# KXD1 (KxDL motif-containing protein 1), Homo sapiens

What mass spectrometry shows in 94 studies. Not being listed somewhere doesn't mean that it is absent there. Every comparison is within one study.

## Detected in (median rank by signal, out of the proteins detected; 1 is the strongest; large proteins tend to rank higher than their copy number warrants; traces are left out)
skin organoid epidermis; #2300 of 7100 (1 study)
hepatocyte-like cells; #1700 of 3300 (1 study)
iPSC-derived macrophages; #2800 of 9100 (1 study)
vertebra; #2200 of 5700 (1 study)
mature monocyte-derived dendritic cells; #2000 of 3800 (1 study)
skull; #2100 of 4200 (2 studies, 1400 to 2800)
neutrophils; #1700 of 2500 (1 study)
monocyte-derived mature dendritic cells; #2100 of 3900 (1 study)
U251 cells; #2500 of 5400 (1 study)
skin-derived mast cells; #2300 of 4100 (1 study)
mature monocyte-derived dendritic cells (Homo sapiens with human herpesvirus 1); #2300 of 3800 (1 study)
stratum corneum; #2200 of 3500 (1 study)
mesenchymal stem cells; #3100 of 6300 (1 study)
monocyte-derived mature dendritic cells (Homo sapiens with Human alphaherpesvirus 1); #2400 of 3900 (1 study)
hepatic progenitor cells; #2300 of 3400 (1 study)
monocyte-derived mature dendritic cells (Homo sapiens with Human alphaherpesvirus 2); #2500 of 3900 (1 study)
dermal fibroblasts; #3000 of 5000 (2 studies, 2600 to 3400)
AMO-1 cells; #3100 of 5300 (1 study)
iPSC-derived dopaminergic neurons; #4000 of 8800 (1 study)
renal proximal tubular epithelial cells (Homo sapiens with BK polyomavirus); #3600 of 6400 (1 study)
SW480 cells; #4100 of 8500 (1 study)
monocyte-derived macrophages; #3400 of 5800 (1 study)
renal proximal tubular epithelial cells; #3600 of 6400 (1 study)
pelvis; #3300 of 5400 (1 study)
colon organoids; #3900 of 6800 (1 study)
HEK293 cells; #4100 of 7700 (7 studies, 2800 to 7300)
blood neutrophils; #3400 of 5000 (1 study)
cerebral cortex; #3800 of 6100 (2 studies, 3100 to 4500)
CD4+ CAR-T cells; #3500 of 5100 (1 study)
PANC-1 cells; #4500 of 8200 (2 studies, 3900 to 5200)
Jurkat cells; #3800 of 5600 (2 studies, 2900 to 4600)
AML cells; #3900 of 6000 (1 study)
A549 cells; #4600 of 8000 (5 studies, 3700 to 5300)
cerebral organoids; #4300 of 6900 (2 studies, 3200 to 5400)
HMy2.C1R cells; #4500 of 7700 (1 study)
N/TERT-1 keratinocytes; #4300 of 6900 (1 study)
articular chondrocytes; #4400 of 7200 (1 study)
telencephalic organoids; #4000 of 5900 (1 study)
cardiac endothelial cells; #4900 of 8400 (1 study)
RKO cells; #4600 of 7300 (1 study)
SW1463 cells; #5000 of 8600 (1 study)
blood outgrowth endothelial cells; #5000 of 8300 (1 study)
iPSC-derived astrocytes; #4600 of 6800 (2 studies, 4500 to 4600)
lung endothelial cells; #5100 of 8500 (1 study)
HAP1 cells; #4900 of 7800 (2 studies, 4200 to 5700)
valve interstitial cells; #4900 of 7600 (1 study)
kidney endothelial cells; #5200 of 8500 (1 study)
aortic endothelial cells; #5300 of 8600 (1 study)
Huh7 cells; #5200 of 8200 (3 studies, 4700 to 7400)
MM.1S cells; #5000 of 7600 (2 studies, 4300 to 5700)
MV4-11 cells; #5200 of 8100 (2 studies, 4000 to 6300)
Flp-In 293 cells; #5100 of 7700 (1 study)
liver endothelial cells; #5300 of 8400 (1 study)
HEK293T cells; #5300 of 8200 (2 studies, 4100 to 6600)
U2OS cells; #5500 of 8700 (1 study)
brain endothelial cells; #5400 of 8500 (1 study)
IMR-90 cells; #5200 of 7500 (1 study)
prostate cancer cells; #5900 of 9600 (1 study)
HUVEC; #5600 of 8500 (1 study)
endothelial colony forming cells; #5500 of 8300 (1 study)
HEK293 Flp-In cells; #5600 of 8400 (1 study)
PC-3 cells; #5800 of 9000 (1 study)
mobilized peripheral blood CD34+ cells; #5700 of 8300 (1 study)
T-REx-293 cells; #5900 of 8900 (1 study)
SNU-C5 cells (Homo sapiens with Escherichia coli); #6200 of 9100 (1 study)
NCI-H660 cells; #6400 of 9500 (1 study)
HCT116 cells; #7100 of 11000 (1 study)
LS180 cells; #7400 of 11000 (1 study)

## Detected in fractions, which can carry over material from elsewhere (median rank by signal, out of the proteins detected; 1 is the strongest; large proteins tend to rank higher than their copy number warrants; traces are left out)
HEK293T cells, lysosomes; #340 of 2700 (1 study)
NGP cells, plasma membrane; #950 of 5500 (1 study)

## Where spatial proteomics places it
endoplasmic reticulum (UniProt gives lysosome); MRC-5 cells, A549 cells
Golgi apparatus, including endosome and lysosome; HCC827 cells, MCF7 cells, NCI-H322 cells

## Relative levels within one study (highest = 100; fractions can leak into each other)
TALL-104 cells 100, Kasumi-10 cells 90, COG-LL-356h cells 76, Kasumi-2 cells 74, down to NALL-1 cells 41
PH5CH-LTm cells 100, PH5CM-LTb1 cells 89, PH5CH cells 82, SNU-387 cells 71, down to HepG2 cells 10

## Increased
ITM2B knockdown vs control, in migrasomes purified from human 786-O renal carcinoma cells: 1.7× (n=3)
influenza A virus infection (18 h) vs mock, in human A549 cells: 1.7× (n=3)
gefitinib-resistant HCC827/GR vs parental HCC827, in human HCC827 lung adenocarcinoma cells: 2.3× (n=3)
Inflachromene (5 days) vs untreated, in proliferative early-passage human IMR90 lung fibroblasts: 1.8× (n=3)
day 2 vs day 0 of neuronal differentiation, in H9 human embryonic stem cells differentiating into induced neurons by NGN2 induction: 1.3× (n=2)
day 4 vs day 0 of neuronal differentiation, in H9 human embryonic stem cells differentiating into induced neurons by NGN2 induction: 1.6× (n=2)
day 6 vs day 0 of neuronal differentiation, in H9 human embryonic stem cells differentiating into induced neurons by NGN2 induction: 1.6× (n=2)
day 8 vs day 0 of neuronal differentiation, in H9 human embryonic stem cells differentiating into induced neurons by NGN2 induction: 1.7× (n=2); this study has 2 more such comparisons
day 4 of differentiation vs day 0 iPSCs, in human Ff-I01 iPSCs differentiated into hepatocyte-like cells in 2D culture: 2.2× (n=2)
day 7 of differentiation vs day 0 iPSCs, in human Ff-I01 iPSCs differentiated into hepatocyte-like cells in 2D culture: 2.6× (n=3)
day 9 of differentiation vs day 0 iPSCs, in human Ff-I01 iPSCs differentiated into hepatocyte-like cells in 2D culture: 2.7× (n=3)
day 11 of differentiation vs day 0 iPSCs, in human Ff-I01 iPSCs differentiated into hepatocyte-like cells in 2D culture: 2.6× (n=3); this study has 3 more such comparisons
erdafitinib-resistant vs parental, in human JMSU1 bladder cancer cells: 1.9× (n=3)
compound T (48 h) vs DMSO, in human LNCaP cells: 1.7× (n=3)
10 µM TBBPS vs DMSO (8 days), in in vitro differentiated human SGBS adipocytes: 2.1× (n=4)
10 µM TCBPS vs DMSO (8 days), in in vitro differentiated human SGBS adipocytes: 1.7× (n=4)

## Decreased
BRAF-inhibitor-resistant A375R vs parental A375, both DMSO-treated, in BRAF-inhibitor-resistant human A375R melanoma cells selected with PLX4032 vs human A375 melanoma cells: 2× (n=4)
triple-negative breast tumor vs matched adjacent non-tumor tissue, in surgically resected breast tissue from patients with triple-negative breast cancer: 1.6× (n=9)
WEHI-092 (6 h) vs DMSO, in human DLD-1 colorectal adenocarcinoma cells: 1.6× (n=5)
FOXRED1 knockout vs wild type, in human HEK293T cells: 1.8× (n=3)
LYSET knockout vs wild type, in lysosomes purified from human HEK293T cells: 3.3× (n=3)
ATP6V1E1 knockdown vs non-targeting control, in lysosomes isolated by Lyso-IP from human K562 CRISPRi cells (total lysosomal extract): 1.9× (n=3)
co-culture with neural progenitor cells vs spheroids alone, in human MCF-7 breast cancer cells FACS-sorted from 3D spheroids: 1.4× (n=4)
compound T (48 h) vs DMSO, in human PC3 cells: 1.8× (n=3)
reconditioning with whole blood vs decellularized, in tissue-engineered human veins: 1.6× (n=15)

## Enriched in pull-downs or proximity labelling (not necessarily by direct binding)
TMEM192-3xHA vs TMEM192-2xFLAG IP, in parental cells, in lysosome immunoprecipitations from human 293T cells expressing tagged TMEM192: quantified only in PAR HA LysoIP (n=4)
TMEM192-3xHA vs TMEM192-2xFLAG IP, in TECPR2 mutant cells, in lysosome immunoprecipitations from human 293T cells expressing tagged TMEM192: quantified only in MUT HA LysoIP (n=4)
lysosomal APEX2 (LAMP1) vs cytosolic APEX2 (NES), in streptavidin pull-downs of APEX2-biotinylated proteins from human HEK293T cells: 8.5× (n=3)
late endosome/lysosome APEX2 (LAMTOR1) vs cytosolic APEX2 (NES), in streptavidin pull-downs of APEX2-biotinylated proteins from human HEK293T cells: 7.3× (n=3)

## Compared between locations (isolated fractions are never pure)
late vs early endosomes, infected without amphotericin B, in Homo sapiens A549 cells: 4.3× higher (n=3)
HepG2 cells vs PH5CH hepatocytes, in Homo sapiens: 8.1× lower (n=3)

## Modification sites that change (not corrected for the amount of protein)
S166 phosphorylation (Q9BQD3): DYRK1A(WT)-SFB overexpression vs parental, in human RPE-1 retinal pigment epithelial cells: 1.7× higher (n=4)
S166 phosphorylation (Q9BQD3): kinase-dead DYRK1A(K188R)-SFB vs wild-type DYRK1A-SFB overexpression, in human RPE-1 retinal pigment epithelial cells: 1.6× lower (n=4)
T168 phosphorylation (Q9BQD3): DYRK1A(WT)-SFB overexpression vs parental, in human RPE-1 retinal pigment epithelial cells: 1.8× higher (n=4)
T168 phosphorylation (Q9BQD3): kinase-dead DYRK1A(K188R)-SFB vs wild-type DYRK1A-SFB overexpression, in human RPE-1 retinal pigment epithelial cells: 1.7× lower (n=4)